Title: HPK1-EGFP versus EGFP-only GFP-trap pull-downs from Mn2+-stimulated neutrophil-like human HL-60 cells

Hematopoietic progenitor kinase 1 (HPK1, gene MAP4K1) is a serine/threonine kinase that dampens B- and T-cell receptor signalling but promotes neutrophil activation after β2 integrin engagement. Human HL-60 promyelocytic leukemia cells stably expressing HPK1 fused to EGFP, or EGFP alone, were differentiated into neutrophil-like cells with DMSO. The cells were placed on immobilized fibrinogen and stimulated with Mn2+, which activates β2 integrins and allows adhesion. GFP-trap beads then captured the tagged protein together with anything bound to it, and the EGFP-only pull-down serves as the background control.

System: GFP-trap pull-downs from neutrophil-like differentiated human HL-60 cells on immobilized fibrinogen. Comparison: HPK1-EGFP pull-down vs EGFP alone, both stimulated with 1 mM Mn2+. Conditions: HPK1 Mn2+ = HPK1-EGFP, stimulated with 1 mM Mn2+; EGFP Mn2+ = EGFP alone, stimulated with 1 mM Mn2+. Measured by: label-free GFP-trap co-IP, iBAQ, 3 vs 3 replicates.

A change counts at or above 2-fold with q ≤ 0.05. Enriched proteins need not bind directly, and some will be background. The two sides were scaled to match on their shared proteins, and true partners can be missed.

Of 988 proteins compared, 1 was enriched.

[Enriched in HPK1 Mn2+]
Gene,Accession,Factor,Same direction in
MAP4K1,Q92918,290-fold,3/3

HPK1 itself, the bait, is strongly enriched in the HPK1-EGFP pull-down over the EGFP-only control, about 290-fold. Interactors that bind weakly or at low stoichiometry can fall below detection in label-free pull-downs of this kind, so proteins that did not pass the test here may still bind HPK1 in these cells.